Title: Proteins in abundant-protein-depleted blood serum from healthy humans

Serum was collected from healthy people who served as controls in a rheumatoid arthritis study. Before analysis, the serum was passed through an immunodepletion step that removes the 14 most abundant blood proteins, such as albumin and immunoglobulin G, so that less abundant proteins can be detected. Serum, unlike plasma, is the fluid left after blood has clotted, so it carries proteins that platelets release during clotting.

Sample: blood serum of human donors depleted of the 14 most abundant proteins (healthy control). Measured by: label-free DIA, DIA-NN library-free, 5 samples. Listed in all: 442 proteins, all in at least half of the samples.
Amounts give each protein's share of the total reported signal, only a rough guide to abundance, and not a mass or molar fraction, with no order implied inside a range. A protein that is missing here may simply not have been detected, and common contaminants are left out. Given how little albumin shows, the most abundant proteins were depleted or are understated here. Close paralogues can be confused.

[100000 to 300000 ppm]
APOE [P02649]
PF4V1 [P10720]

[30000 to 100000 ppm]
ANG [P03950]
APOA1 [P02647]
APOA2 [P02652]
C3 [P01024]
F2 [P00734]
PF4 [P02776]
PPBP [P02775]
VTN [P04004]

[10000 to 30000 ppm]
APOB [P04114]
APOC3 [P02656]
KNG1 [P01042]
SAA4 [P35542]

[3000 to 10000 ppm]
ALB [P02768]
APOC1 [P02654]
APOC2 [P02655]
APOC4 [P55056]
APOL1 [O14791]
C6 [P13671]
CAMP [P49913]
CLEC3B [P05452]
CLU [P10909]
F5 [P12259]
GAPDH [P04406]
IGFBP3 [P17936]
IGFBP5 [P24593]
MMRN1 [Q13201]
PRG4 [Q92954]
SERPINC1 [P01008]

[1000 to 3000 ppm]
ACTB/ACTG1 [P60709]
APOA4 [P06727]
C4B [P0C0L5]
C7 [P10643]
C9 [P02748]
CFP [P27918]
CPB2 [Q96IY4]
CPN1 [P15169]
F11 [P03951]
GSN [P06396]
HABP2 [Q14520]
HPSE [Q9Y251]
IGHA1 [P01876]
IGHG3 [P01860]
IGHM [P01871]
IGKC [P01834]
LECT2 [O14960]
LPA [P08519]
LTF [P02788]
LYZ [P61626]
OGN [P20774]
P0DOX5 (Immunoglobulin gamma-1 heavy chain)
QSOX1 [O00391]
SERPINA1 [P01009]
SERPINA5 [P05154]
THBS1 [P07996]

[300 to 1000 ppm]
A2M [P01023]
ADH4 [P08319]
AHSG [P02765]
ANGPTL3 [Q9Y5C1]
ANTXR1 [Q9H6X2]
APCS [P02743]
APOA5 [Q6Q788]
APOD [P05090]
APOM [O95445]
APP [P05067]
ASPN [Q9BXN1]
AZU1 [P20160]
BDNF [P23560]
BPIFB1 [Q8TDL5]
C4A [P0C0L4]
C5 [P01031]
C8A [P07357]
C8B [P07358]
C8G [P07360]
CETP [P11597]
CFB [P00751]
CFH [P08603]
CFHR1 [Q03591]
EHD1 [Q9H4M9]
F12 [P00748]
F8 [P00451]
F9 [P00740]
HRG [P04196]
HSPA5 [P11021]
IGF2 [P01344]
IGFBP4 [P22692]
IGHG2 [P01859]
IGLC7 [A0M8Q6]
ITIH1 [P19827]
ITIH2 [P19823]
ITIH4 [Q14624]
KLKB1 [P03952]
LBP [P18428]
LTBP1 [Q14766]
MSN [P26038]
PA2G4 [Q9UQ80]
PLA1A [Q53H76]
PLG [P00747]
PLTP [P55058]
RAN [P62826]
SELENOP [P49908]
SERPIND1 [P05546]
SERPINF1 [P36955]
SERPINF2 [P08697]
SPP2 [Q13103]
TFPI [P10646]
TIMP3 [P35625]
TLN1 [Q9Y490]
VWF [P04275]

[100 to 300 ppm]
ADAMDEC1 [O15204]
ADH1B [P00325]
AMBP [P02760]
ANTXR2 [P58335]
APEX1 [P27695]
APOH [P02749]
C1QB [P02746]
C1QC [P02747]
C1S [P09871]
C2 [P06681]
C4BPA [P04003]
CAP1 [Q01518]
CCL5 [P13501]
CCN2 [P29279]
CD5L [O43866]
CDH1 [P12830]
CFHR5 [Q9BXR6]
CRIP1 [P50238]
CTSG [P08311]
DEFA1 [P59665]
F10 [P00742]
FBLN1 [P23142]
FGA [P02671]
FGB [P02675]
FGG [P02679]
FLNA [P21333]
GC [P02774]
GPX3 [P22352]
HBA1 [P69905]
HBB [P68871]
HGFAC [Q04756]
HP [P00738]
HPR [P00739]
IGFALS [P35858]
IGFBP2 [P18065]
IGHG4 [P01861]
IGLC3 [P0DOY3]
ILK [Q13418]
ITGA2B [P08514]
ITIH3 [Q06033]
MFAP4 [P55083]
MYH9 [P35579]
PCOLCE [Q15113]
PGLYRP2 [Q96PD5]
PKM [P14618]
PON1 [P27169]
PPIA [P62937]
PPIB [P23284]
PROS1 [P07225]
RARRES2 [Q99969]
RHOA [P61586]
S100A8 [P05109]
SERPINA3 [P01011]
SERPING1 [P05155]
ST6GAL1 [P15907]
TGFBI [Q15582]
TTR [P02766]
UGDH [O60701]

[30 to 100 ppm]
A1BG [P04217]
AGT [P01019]
AHNAK [Q09666]
AKR1C1 [Q04828]
ALDOA [P04075]
ALDOB [P05062]
ANGPTL8 [Q6UXH0]
APMAP [Q9HDC9]
APOL3 [O95236]
ARG1 [P05089]
BPI [P17213]
C1R [P00736]
CAPN1 [P07384]
CAPNS1 [P04632]
CD248 [Q9HCU0]
CFD [P00746]
CFI [P05156]
CFL1 [P23528]
CHMP6 [Q96FZ7]
COL6A3 [P12111]
CP [P00450]
CPN2 [P22792]
CTSD [P07339]
CXCL12 [P48061]
DIPK2A [Q8NDZ4]
DNAJB11 [Q9UBS4]
EEF1A1/EEF1A1P5 [P68104]
EFEMP1 [Q12805]
ENO1 [P06733]
EXT1 [Q16394]
F13A1 [P00488]
FERMT3 [Q86UX7]
FKBP3 [Q00688]
FUT8 [Q9BYC5]
FYB1 [O15117]
GP1BB [P13224]
GP5 [P40197]
GPLD1 [P80108]
H2AC4/H2AC25/H2AC6 [P04908]
H3-7 [Q5TEC6]
H4C1 [P62805]
HMGN2 [P05204]
HPX [P02790]
HSP90B1 [P14625]
IGF1 [P05019]
IGHV3-7 [P01780]
IGHV3-72 [A0A0B4J1Y9]
IGHV3-74 [A0A0B4J1X5]
IGKV3-15 [P01624]
INHBE [P58166]
IQGAP1 [P46940]
JCHAIN [P01591]
LGALS3BP [Q08380]
LMAN2 [Q12907]
LPL [P06858]
LUM [P51884]
MESD [Q14696]
MNDA [P41218]
OLFML3 [Q9NRN5]
P0DOX7 (Immunoglobulin kappa light chain)
P0DOX8 (Immunoglobulin lambda-1 light chain)
PABPC1 [P11940]
PADI4 [Q9UM07]
PCSK9 [Q8NBP7]
PDGFA [P04085]
PDGFB [P01127]
PDIA3 [P30101]
PDIA5 [Q14554]
PFN1 [P07737]
PGK1 [P00558]
PLEK [P08567]
PLIN1 [O60240]
PON3 [Q15166]
PTPN6 [P29350]
RAB7A [P51149]
RAC2 [P15153]
RAP1B [P61224]
RNASE1 [P07998]
S100A12 [P80511]
SAA2 [P0DJI9]
SERPINA10 [Q9UK55]
SERPINA4 [P29622]
SLPI [P03973]
SPON1 [Q9HCB6]
ST13 [P50502]
TF [P02787]
TNFSF12/TNFSF13 [O43508]
TSKU [Q8WUA8]
TTN [Q8WZ42]
TUBA4A [P68366]
TUBB1 [Q9H4B7]
VIT [Q6UXI7]
YARS1 [P54577]

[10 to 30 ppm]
ADH1A [P07327]
ANXA2 [P07355]
APOF [Q13790]
ARF3/ARF1 [P61204]
ARF6 [P62330]
ARPC3 [O15145]
ASS1 [P00966]
BLVRB [P30043]
C1QA [P02745]
CCL18 [P55774]
CORO1C [Q9ULV4]
CRP [P02741]
CRTAC1 [Q9NQ79]
CTSC [P53634]
DIAPH1 [O60610]
ECM1 [Q16610]
ECM2 [O94769]
EPRS1 [P07814]
EZR [P15311]
F7 [P08709]
FBLN7 [Q53RD9]
FCGBP [Q9Y6R7]
GP1BA [P07359]
GSTA1 [P08263]
H1-2 [P16403]
H2BC12/H2BC12L/H2BC5/… [O60814]
HNRNPD [Q14103]
HSPA1A [P0DMV8]
HTRA1 [Q92743]
IGFBP7 [Q16270]
IGHV3-23/IGHV3-30 [P01764]
IGKV2-30 [P06310]
ILF2 [Q12905]
ILF3 [Q12906]
ITGB3 [P05106]
JUP [P14923]
LDHA [P00338]
LIMS1 [P48059]
MAN1A1 [P33908]
MGP [P08493]
MICU1 [Q9BPX6]
MPO [P05164]
MST1 [P26927]
NPNT [Q6UXI9]
ORM2 [P19652]
P0DOX2 (Immunoglobulin alpha-2 heavy chain)
PCYOX1 [Q9UHG3]
PDGFD [Q9GZP0]
PGM1 [P36871]
POSTN [Q15063]
PRDX1 [Q06830]
PROC [P04070]
PSTPIP2 [Q9H939]
RHOG [P84095]
RNASE3 [P12724]
S100A9 [P06702]
SAR1B [Q9Y6B6]
SERPINA6 [P08185]
SERPINE2 [P07093]
SHBG [P04278]
SRPX [P78539]
start=3041 [NonC]
STOM [P27105]
TUBA1B [P68363]
TUBB [P07437]
UXS1 [Q8NBZ7]
VCL [P18206]
WARS1 [P23381]
YWHAZ [P63104]

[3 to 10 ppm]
ABI3BP [Q7Z7G0]
ACTN1 [P12814]
AFM [P43652]
ALDH1A1 [P00352]
ASL [P04424]
BPIFA1 [Q9NP55]
C1RL [Q9NZP8]
CAPN2 [P17655]
CCL14 [Q16627]
CCL21 [O00585]
CD14 [P08571]
CEMIP [Q8WUJ3]
CFHR2 [P36980]
CFHR4 [Q92496]
CHAD [O15335]
CKM [P06732]
COL14A1 [Q05707]
COL6A1 [P12109]
CTHRC1 [Q96CG8]
DNAJC3 [Q13217]
EEF1G [P26641]
EIF5 [P55010]
ELANE [P08246]
EPX [P11678]
ETFB [P38117]
F13B [P05160]
H1-5 [P16401]
HMGB2 [P26583]
HS3ST6 [Q96QI5]
HSPA8 [P11142]
HYOU1 [Q9Y4L1]
IGKV4-1 [P06312]
IGLV3-10 [A0A075B6K4]
INHBC [P55103]
ISOC1 [Q96CN7]
ITGB1 [P05556]
KRAS [P01116]
LCAT [P04180]
MAPRE2 [Q15555]
MCTS1 [Q9ULC4]
METAP2 [P50579]
MXRA5 [Q9NR99]
MYL6 [P60660]
NCF1 [P14598]
OLA1 [Q9NTK5]
ORM1 [P02763]
OXSR1 [O95747]
PIP4K2A [P48426]
PRELP [P51888]
RAC1 [P63000]
RNASE4 [P34096]
RPL12 [P30050]
SCPEP1 [Q9HB40]
SFTPB [P07988]
start=54152 [INTRON]
SUCLG1 [P53597]
SVEP1 [Q4LDE5]
TPI1 [P60174]
UBB/UBC/RPS27A/… [P0CG47]
VASP [P50552]

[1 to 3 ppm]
ANGPTL4 [Q9BY76]
ARPC1B [O15143]
ASPH [Q12797]
ATP5F1B [P06576]
CAVIN2 [O95810]
CDC42 [P60953]
CHID1 [Q9BWS9]
COCH [O43405]
DDX17 [Q92841]
FCN3 [O75636]
FGL1 [Q08830]
GLIPR2 [Q9H4G4]
GP9 [P14770]
HBD [P02042]
HNRNPK [P61978]
HSP90AA1 [P07900]
IDH2 [P48735]
IGLV3-9/IGLV3-21 [A0A075B6K5]
INF2 [Q27J81]
KRTDAP [P60985]
LAMA5 [O15230]
LIPG [Q9Y5X9]
MMRN2 [Q9H8L6]
MOGS [Q13724]
NAMPT [P43490]
OLFML2A [Q68BL7]
PLA2G2A [P14555]
PRNP [P04156]
PZP [P20742]
RAB1B [Q9H0U4]
RAB8A [P61006]
RALB [P11234]
RPS25 [P62851]
SARS1 [P49591]
SELL [P14151]
SEMA3B [Q13214]
SEPTIN7 [Q16181]
TKFC [Q3LXA3]
TPP1 [O14773]

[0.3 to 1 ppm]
AK1 [P00568]
CORO1B [Q9BR76]
FCN2 [Q15485]
INHBB [P09529]
MARCKSL1 [P49006]
RPS19 [P39019]
TPPP3 [Q9BW30]
VAT1 [Q99536]

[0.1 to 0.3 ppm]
MYOC [Q99972]
PRDX2 [P32119]
SBDS [Q9Y3A5]
SSC5D [A1L4H1]
ST3GAL6 [Q9Y274]

Values are each protein's share of the total signal, not absolute amounts. Platelet alpha-granule chemokines (platelet factor 4, its variant PF4V1 and platelet basic protein) rank near the top, as expected in serum, where platelets release their contents during clotting. Apolipoproteins, complement and coagulation factors make up much of the rest. Albumin and immunoglobulin chains are still detected at low levels, reflecting incomplete depletion rather than their true share of serum.